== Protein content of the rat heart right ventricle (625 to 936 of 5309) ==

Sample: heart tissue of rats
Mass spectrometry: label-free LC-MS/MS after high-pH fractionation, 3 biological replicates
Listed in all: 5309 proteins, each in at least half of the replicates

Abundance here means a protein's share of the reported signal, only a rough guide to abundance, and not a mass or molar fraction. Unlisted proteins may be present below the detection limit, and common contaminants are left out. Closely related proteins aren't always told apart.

actin related protein 2/3 complex, subunit 2 (Arpc2): 0.018%; ATPase family, AAA domain containing 1 (Atad1): 0.018%; ras homolog family member A (Rhoa): 0.018%; sarcoglycan, gamma (dystrophin-associated glycoprotein) (Sgcg): 0.018%; carboxylesterase 1C (Ces1c): 0.018%; growth hormone regulated TBC protein 1 (Grtp1): 0.018%; proteasome (prosome, macropain) 26S subunit, ATPase, 5 (Psmc5): 0.018%; Spliceosome RNA helicase Ddx39b (Ddx39b): 0.018%; translocase of inner mitochondrial membrane 8 homolog A1 (yeast) (Timm8a1): 0.018%; immunoglobulin kappa constant (Igkc): 0.018%; FK506 binding protein 1a (Fkbp1a): 0.018%.
ribosomal protein L14 (Rpl14): 0.018%; DEAD (Asp-Glu-Ala-Asp) box helicase 3, Y-linked (Ddx3y): 0.018%; poly(A) binding protein, cytoplasmic 4 (Pabpc4): 0.018%; erythrocyte membrane protein band 4.1-like 2 (Epb41l2): 0.018%; Pre-B-cell leukemia transcription factor-interacting protein 1 (Pbxip1): 0.018%; Aspartate--tRNA ligase, cytoplasmic (Dars1): 0.018%; cytochrome c oxidase, subunit VIa, polypeptide 1 (Cox6a1): 0.018%; OCIA domain containing 1 (Ociad1): 0.018%; Aldo-keto reductase family 1 member A1 (Akr1a1): 0.018%; Proteasome subunit alpha type-6 (Psma6): 0.017%; eukaryotic translation initiation factor 4 gamma, 1 (Eif4g1): 0.017%.
splicing factor proline/glutamine-rich (Sfpq): 0.017%; ribosomal protein S16 (Rps16): 0.017%; ankyrin 1, erythrocytic (Ank1): 0.017%; transcription elongation factor B (SIII), polypeptide 2 (Elob): 0.017%; Guanine nucleotide-binding protein G(I)/G(S)/G(T) subunit beta-1 (Gnb1): 0.017%; proteasome (prosome, macropain) 26S subunit, ATPase, 1 (Psmc1): 0.017%; coagulation factor II (F2): 0.017%; protein kinase C and casein kinase substrate in neurons 2 (Pacsin2): 0.017%; Cystatin-B (Cstb): 0.017%; quinoid dihydropteridine reductase (Qdpr): 0.017%; complement factor H (Cfh): 0.017%.
tropomyosin 4 (Tpm4): 0.017%; COP9 signalosome subunit 4 (Cops4): 0.017%; collagen, type XIV, alpha 1 (Col14a1): 0.017%; hydroxysteroid (17-beta) dehydrogenase 8 (Hsd17b8): 0.017%; proteasome (prosome, macropain) subunit, alpha type 7 (Psma7): 0.017%; syntrophin, alpha 1 (Snta1): 0.017%; mitochondrial ribosomal protein L12 (Mrpl12): 0.017%; phosphohistidine phosphatase 1 (Phpt1): 0.017%; phosphomannomutase 2 (Pmm2): 0.017%; S100 calcium binding protein A1 (S100a1): 0.017%; serpin peptidase inhibitor, clade B (ovalbumin), member 6 (Serpinb6): 0.017%.
ankyrin 2, neuronal (Ank2): 0.017%; C-reactive protein, pentraxin-related (Crp): 0.016%; Small ribosomal subunit protein uS5 (Rps2): 0.016%; Rho GTPase activating protein 1 (Arhgap1): 0.016%; SMAD specific E3 ubiquitin protein ligase 1 (Smurf1): 0.016%, found in 2 of 3; microtubule-associated protein 1A (Map1a): 0.016%; aldo-keto reductase family 7, member A2 (aflatoxin aldehyde reductase) (Akr7a2): 0.016%; Basal cell adhesion molecule (Bcam): 0.016%; heterogeneous nuclear ribonucleoprotein H1 (Hnrnph1): 0.016%; Calcium/calmodulin-dependent protein kinase type II subunit delta (Camk2d): 0.016%; carboxylesterase 1D (Ces1d): 0.016%.
proteasome (prosome, macropain) 26S subunit, non-ATPase, 11 (Psmd11): 0.016%; clusterin (Clu): 0.016%; polyribonucleotide nucleotidyltransferase 1 (Pnpt1): 0.016%; Purine nucleoside phosphorylase (Pnp): 0.016%; glycogenin 1 (Gyg1): 0.016%; ATP-dependent RNA helicase DDX1 (Ddx1): 0.016%; Proteasome subunit alpha type-4 (Psma4): 0.016%; protein tyrosine phosphatase, non-receptor type 11 (Ptpn11): 0.016%; nucleosome assembly protein 1-like 4 (Nap1l4): 0.016%; ribosomal protein S7-like (ENSRNOG00000027694): 0.016%; coatomer protein complex subunit alpha (Copa): 0.016%.
similar to RIKEN cDNA 1300017J02 (RGD1310507): 0.016%; Monocarboxylate transporter 1 (Slc16a1): 0.016%; glutathione S-transferase, theta 2 (Gstt2): 0.016%; hypoxia up-regulated 1 (Hyou1): 0.016%; Proteasome activator complex subunit 2 (Psme2): 0.016%; Programmed cell death 6-interacting protein (Pdcd6ip): 0.016%; SEC31 homolog A (S. cerevisiae) (Sec31a): 0.016%; Large ribosomal subunit protein eL27 (Rpl27): 0.016%; Saccharopine dehydrogenase-like oxidoreductase (Sccpdh): 0.016%; ubiquitin-conjugating enzyme E2L 3 (Ube2l3): 0.016%; Vesicle-associated membrane protein-associated protein A (Vapa): 0.015%.
proteasome (prosome, macropain) subunit, alpha type 3 (Psma3): 0.015%; similar to translocase of inner mitochondrial membrane 50 homolog (Timm50): 0.015%; proteasome (prosome, macropain) 26S subunit, ATPase, 6 (Psmc6): 0.015%; Vesicle-associated membrane protein-associated protein B (Vapb): 0.015%; kininogen 2 (Kng2): 0.015%; DnaJ (Hsp40) homolog, subfamily A, member 3 (Dnaja3): 0.015%; mitofusin 1 (Mfn1): 0.015%; methylmalonyl CoA epimerase (Mcee): 0.015%; sorbin and SH3 domain containing 2 (Sorbs2): 0.015%; pyruvate dehydrogenase phosphatase regulatory subunit (Pdpr): 0.015%; gap junction protein, alpha 1 (Gja1): 0.015%.
Junctophilin-2 (Jph2): 0.015%; lysophospholipase I (Lypla1): 0.015%; Kelch-like protein 41 (Klhl41): 0.015%; similar to ribosomal protein S13 (ENSRNOG00000028021): 0.015%; Rho-associated coiled-coil containing protein kinase 2 (Rock2): 0.015%; PPARGC1 and ESRR induced regulator, muscle 1 (Perm1): 0.015%; Transaldolase (Taldo1): 0.015%; Uncharacterized protein (ENSRNOG00000049932): 0.015%; 5-nucleotidase, cytosolic IIIA (Nt5c3a): 0.015%; similar to glutaminyl-tRNA synthetase (Qars): 0.015%; DnaJ (Hsp40) homolog, subfamily A, member 4 (Dnaja4): 0.015%.
microtubule-associated protein tau (Mapt): 0.015%; Small ribosomal subunit protein eS6 (Rps6): 0.015%; Large ribosomal subunit protein uL22 (Rpl17): 0.015%; fatty acid binding protein 5, epidermal (Fabp5): 0.015%; heterogeneous nuclear ribonucleoprotein A/B (Hnrnpab): 0.015%; isoleucyl-tRNA synthetase 2, mitochondrial (Iars2): 0.015%; eukaryotic translation initiation factor 2, subunit 3, structural gene Y-linked (Eif2s3x): 0.015%; DEAD (Asp-Glu-Ala-Asp) box helicase 5 (Ddx5): 0.014%; dystonin (Dst): 0.014%; Arginine--tRNA ligase, cytoplasmic (Rars1): 0.014%; sterol carrier protein 2 (Podn): 0.014%.
RNA 2,3-cyclic phosphate and 5-OH ligase (Rtcb): 0.014%; proteasome (prosome, macropain) activator subunit 3 (Aoc3): 0.014%; CSE1 chromosome segregation 1-like (yeast) (Cse1l): 0.014%; NSFL1 (p97) cofactor (p47) (Nsfl1c): 0.014%; Platelet-activating factor acetylhydrolase IB subunit alpha (Pafah1b1): 0.014%; reticulon 4 (Rtn4): 0.014%; solute carrier family 8 (sodium/calcium exchanger), member 1 (Slc8a1): 0.014%; zinc binding alcohol dehydrogenase, domain containing 2 (Zadh2): 0.014%; 14-3-3 protein beta/alpha (Ywhab): 0.014%; LIM and senescent cell antigen-like domains 1 (Lims1): 0.014%; expressed sequence AI314180 (RGD1306148): 0.014%.
Bifunctional phosphoribosylaminoimidazole carboxylase/phosphoribosylaminoimidazole succinocarboxamide synthetase (Paics): 0.014%; inter-alpha trypsin inhibitor, heavy chain 1 (Itih1): 0.014%; NAD(P)H-hydrate epimerase (Naxe): 0.014%; proliferation-associated 2G4 (Pa2g4): 0.014%; COP9 signalosome subunit 5 (Cops5): 0.014%; heat shock protein 1A (Hspa1b): 0.014%; nuclease-sensitive element-binding protein 1-like (Ybx1): 0.014%; pyruvate dehyrogenase phosphatase catalytic subunit 1 (Pdp1): 0.014%; 3(2), 5-bisphosphate nucleotidase 1 (Bpnt1): 0.014%; Glutaredoxin-3 (Glrx3): 0.014%; serine hydroxymethyltransferase 2 (mitochondrial) (Shmt2): 0.014%.
ADP-ribosyltransferase 3 (Art3): 0.014%; taxilin beta (Txlnb): 0.014%; inter-alpha trypsin inhibitor, heavy chain 2 (Itih2): 0.014%; NAD-dependent protein deacylase sirtuin-5, mitochondrial (Sirt5): 0.014%; similar to 60S ribosomal protein L23a (LOC689899): 0.014%; RAB10, member RAS oncogene family (Rab10): 0.014%; RAB14, member RAS oncogene family (Rab14): 0.014%; Proteasome subunit alpha type-2 (Psma2): 0.014%; Glutathione S-transferase alpha-3 (Gsta3): 0.014%; Large ribosomal subunit protein P1 (Rplp1): 0.013%; cysteine conjugate-beta lyase 2 (Kyat3): 0.013%.
ARP3 actin-related protein 3 homolog (yeast) (Actr3): 0.013%; Mitochondrial import inner membrane translocase subunit Tim21 (Timm21): 0.013%; pyrophosphatase (inorganic) 1 (Ppa1): 0.013%; heterogeneous nuclear ribonucleoprotein L (Hnrnpl): 0.013%; staphylococcal nuclease and tudor domain containing 1 (Snd1): 0.013%; family with sequence similarity 120A (Fam120a): 0.013%; DnaJ (Hsp40) homolog, subfamily A, member 2 (Dnaja2): 0.013%; Lysine--tRNA ligase (Kars1): 0.013%; cullin 5 (Cul5): 0.013%; peptidase (mitochondrial processing) beta (Pmpcb): 0.013%; ATPase, H+ transporting, lysosomal V1 subunit A (Atp6v1a): 0.013%.
isoleucyl-tRNA synthetase (Iars): 0.013%; Oxaloacetate tautomerase FAHD1, mitochondrial (Fahd1): 0.013%; importin 5 (Ipo5): 0.013%; NADH dehydrogenase [ubiquinone] flavoprotein 3, mitochondrial (Ndufv3): 0.013%; acidic leucine-rich nuclear phosphoprotein 32 family member A-like (Anp32a): 0.013%; transmembrane protein 65 (Tmem65): 0.013%; Protein Mlip (Mlip): 0.013%; Small ribosomal subunit protein uS13 (Rps18): 0.013%; adaptor-related protein complex 2, alpha 2 subunit (Ap2a2): 0.013%; Large ribosomal subunit protein eL15 (Rpl15): 0.013%; stathmin 1 (Stmn1): 0.013%.
tropomyosin 3 (Tpm3): 0.013%; high density lipoprotein binding protein (Hdlbp): 0.013%; Cell division control protein 42 homolog (Cdc42): 0.013%; glutathione peroxidase 4 (Gpx4): 0.013%; Endophilin-B1 (Sh3glb1): 0.013%; septin 2 ("sept3"): 0.013%; solute carrier family 25 (mitochondrial carrier (Slc25a31): 0.013%; heterogeneous nuclear ribonucleoprotein A1 (Hnrnpa1): 0.013%; cysteine and glycine-rich protein 1 (Csrp1): 0.013%; Thioredoxin-like protein 1 (Txnl1): 0.013%; ras-related C3 botulinum toxin substrate 1 (Rac1): 0.013%.
BC1 (ubiquinol-cytochrome c reductase) synthesis-like (Bcs1l): 0.013%; 6-phosphogluconolactonase (Pgls): 0.013%; NADH dehydrogenase (ubiquinone) 1 beta subcomplex, 6 (Ndufb6): 0.013%; Calpain-2 catalytic subunit (Capn2): 0.013%; Transferrin receptor protein 1 (Tfrc): 0.013%; septin 11 ("sept1"): 0.013%; ribosomal protein L10 (Rpl10): 0.012%; LIM zinc-binding domain-containing Nebulette-like (Nebl): 0.012%; suppression of tumorigenicity 13 (St13): 0.012%; ATP-binding cassette, subfamily B (MDR/TAP), member 7 (Abcb7): 0.012%; Tubulin polymerization-promoting protein (Tppp): 0.012%.
Peptidyl-prolyl cis-trans isomerase FKBP4 (Fkbp4): 0.012%; Protein FAM210A (Fam210a): 0.012%; complement component 1, q subcomponent binding protein (C1qbp): 0.012%; lactate dehydrogenase D (Ldhd): 0.012%; proteasome (prosome, macropain) subunit, beta type 1 (Psmb1): 0.012%; transcription elongation factor B (SIII), polypeptide 1 (Eloc): 0.012%; Peroxisomal acyl-coenzyme A oxidase 1 (Acox1): 0.012%; Proteasome subunit beta type-6 (Psmb6): 0.012%; Cytosolic non-specific dipeptidase (Cndp2): 0.012%; Utrophin (Utrn): 0.012%; septin 7 ("SEPT8"): 0.012%.
L-3-hydroxyproline dehydratase (trans-) (L3hypdh): 0.012%; Ras-related protein Rab-7a (Rab7a): 0.012%; ribosomal protein L35a-like (ENSRNOG00000038678): 0.012%; Mitochondrial import inner membrane translocase subunit Tim9 (Timm9): 0.012%; tight junction protein 1 (Tjp1): 0.012%; Serpine1 mRNA binding protein 1 (Serbp1): 0.012%; Large ribosomal subunit protein eL19 (Rpl19): 0.012%; Serine/threonine-protein phosphatase 2A 55 kDa regulatory subunit B alpha isoform (Ppp2r2a): 0.012%; ubiquitin protein ligase E3 component n-recognin 4 (Ubr4): 0.012%; dystrobrevin, alpha (Dtna): 0.012%; ATPase family AAA domain-containing protein 3A (Atad3a): 0.012%.
Heterogeneous nuclear ribonucleoprotein D0 (Hnrnpd): 0.012%; protein kinase C, delta binding protein (Prkcdbp): 0.012%; peroxisomal trans-2-enoyl-CoA reductase (Pecr): 0.012%; purine rich element binding protein A (Pura): 0.012%; succinate dehydrogenase complex, subunit C, integral membrane protein (Sdhc): 0.012%; glutathione S-transferase alpha 4 (Gsta4): 0.012%; Large ribosomal subunit protein eL13 (Rpl13): 0.012%; histidyl-tRNA synthetase (Hars): 0.012%; sorbitol dehydrogenase (Sord): 0.012%; ubiquitin-conjugating enzyme E2 variant 1 (Ube2v1): 0.012%; Polyadenylate-binding protein 1 (Pabpc1): 0.012%.
ATP-dependent 6-phosphofructokinase, liver type (Pfkl): 0.012%; glycyl-tRNA synthetase (Gars): 0.012%; nuclear transport factor 2 (Nutf2): 0.012%; acylglycerol kinase (Agk): 0.012%; proteasome (prosome, macropain) 26S subunit, non-ATPase, 6 (Psmd6): 0.012%; acyl-CoA thioesterase 7 (Acot7): 0.012%; RAB2A, member RAS oncogene family (Rab2a): 0.012%; nebulin-related anchoring protein (Nrap): 0.012%; proteasome (prosome, macropain) 26S subunit, non-ATPase, 7 (Psmd7): 0.012%; Guanine nucleotide-binding protein G(I)/G(S)/G(T) subunit beta-2 (Gnb2): 0.012%; serpin peptidase inhibitor, clade H (heat shock protein 47), member 1, (collagen binding protein 1) (Serpinh1): 0.011%.
GCN1 general control of amino-acid synthesis 1-like 1 (yeast) (Gcn1l1): 0.011%; retinol saturase (all trans retinol 13,14 reductase) (Retsat): 0.011%; deoxyguanosine kinase (Dguok): 0.011%; proteasome (prosome, macropain) subunit, beta type 5 (Psmb5): 0.011%; 40S ribosomal protein S19-like (Rps19): 0.011%; apolipoprotein B mRNA editing enzyme, catalytic polypeptide-like 2 (Apobec2): 0.011%; heat shock protein B7 (Hspb7): 0.011%; NLR family member X1 (Nlrx1): 0.011%; mitochondrial antiviral signaling protein (Mavs): 0.011%; tubulin, beta 2A class IIa (Tubb2a): 0.011%; complement component 9 (C9): 0.011%.
cytochrome c oxidase subunit VIa polypeptide 2 (Cox6a2): 0.011%; NFS1 cysteine desulfurase (Nfs1): 0.011%; Mitochondrial fission 1 protein (Fis1): 0.011%; Damage-control phosphatase ARMT1 (Armt1): 0.011%; transforming growth factor, beta induced (Tgfbi): 0.011%; metaxin 2 (Mtx2): 0.011%; RAB1, member RAS oncogene family (Rab1a): 0.011%; Mitogen-activated protein kinase 1 (Mapk1): 0.011%; aldo-keto reductase family 1, member B8 (Akr1b10): 0.011%; capping protein (actin filament) muscle Z-line, alpha 2 (Capza2): 0.011%; microtubule-actin crosslinking factor 1 (Macf1): 0.011%.
Carnitine O-palmitoyltransferase 1, liver isoform (Cpt1a): 0.011%; NADH-ubiquinone oxidoreductase chain 5 (Mt-nd5): 0.011%; Adapter molecule crk (Crk): 0.011%; catenin (cadherin associated protein), beta 1 (Ctnnb1): 0.011%; branched chain ketoacid dehydrogenase kinase (Bckdk): 0.011%; proteasome (prosome, macropain) 26S subunit, non-ATPase, 12 (Psmd12): 0.011%; ribosomal protein L13A (Rpl13a): 0.011%; kinectin 1 (kinesin receptor) (Ktn1): 0.011%; abhydrolase domain containing 11 (Abhd11): 0.011%; similar to ribosomal protein L21 (Rpl21): 0.011%; casein kinase 2, alpha 1 polypeptide (Csnk2a1): 0.011%.
proteasome (prosome, macropain) 26S subunit, non-ATPase, 13 (Psmd13): 0.011%; mitochondrial inner membrane organizing system 1 (Minos1): 0.011%; cytochrome c oxidase subunit VIIb (Cox7b): 0.011%; Serine protease inhibitor A3N (Serpina3n): 0.011%; ATP-binding cassette, subfamily A (ABC1), member 8a (Abca8a): 0.011%; LIM and cysteine-rich domains 1 (Lmcd1): 0.011%; Protein LOC100912386 (LOC679899): 0.011%; phosphoribosylglycinamide formyltransferase (Gart): 0.011%; murinoglobulin 2 (Mug2): 0.011%; Protein S100-A4 (S100a4): 0.011%; twinfilin actin-binding protein 2 (Twf2): 0.011%.
Phytanoyl-CoA dioxygenase, peroxisomal (Phyh): 0.011%; xin actin-binding repeat-containing protein 1-like (Xirp1): 0.011%; Protein-glutamine gamma-glutamyltransferase 2 (Tgm2): 0.011%; ankyrin 3, node of Ranvier (ankyrin G) (Ank3): 0.011%; lectin, galactose binding, soluble 5 (Lgals5): 0.011%; eukaryotic translation initiation factor 3, subunit J (Eif3j): 0.011%; Corticosteroid-binding globulin (Serpina6): 0.011%; proteasome (prosome, macropain) subunit, beta type 4 (Psmb4): 0.01%; Apolipoprotein A-II (Apoa2): 0.01%; protein phosphatase, Mg2+/Mn2+ dependent, 1A (Ppm1a): 0.01%; glucan (1,4-alpha-), branching enzyme 1 (Gbe1): 0.01%.
Lambda-crystallin homolog (Cryl1): 0.01%; nucleobindin 1 (Nucb1): 0.01%; pleckstrin homology-like domain, family B, member 1 (Phldb1): 0.01%; RAB5B, member RAS oncogene family (Rab5b): 0.01%; Eukaryotic translation initiation factor 3 subunit B (Eif3b): 0.01%; Solute carrier family 2, facilitated glucose transporter member 4 (Slc2a4): 0.01%; eukaryotic translation initiation factor 4A1 (Eif4a1): 0.01%; Large ribosomal subunit protein eL31 (Rpl31): 0.01%; actin related protein 2/3 complex, subunit 4 (Arpc4): 0.01%; phosphoglycolate phosphatase (Pgp): 0.01%; myosin-9-like (Myh9l1): 0.01%.
Large ribosomal subunit protein eL20 (Rpl18a): 0.01%; heterogeneous nuclear ribonucleoprotein A0 (Hnrnpa0): 0.01%; vitronectin (Vtn): 0.01%; glypican 1 (Gpc1): 0.01%; Reticulon-3 (Rtn3): 0.01%; 5-oxoprolinase (ATP-hydrolysing) (Oplah): 0.01%; Plasma protease C1 inhibitor (Serping1): 0.01%; Heat shock protein 105 kDa (Hsph1): 0.01%; D-2-hydroxyglutarate dehydrogenase (D2hgdh): 0.01%; mitochondrial fission process 1 (Mtfp1): 0.01%; Leukotriene A-4 hydrolase (Lta4h): 0.01%.
aldehyde dehydrogenase 3 family, member A2 (Aldh3a2): 0.01%; Mitochondrial potassium channel ATP-binding subunit (Abcb8): 0.01%; fibrillin 1 (Fbn1): 0.01%; proteasome (prosome, macropain) 26S subunit, non-ATPase, 3 (Psmd3): 0.01%.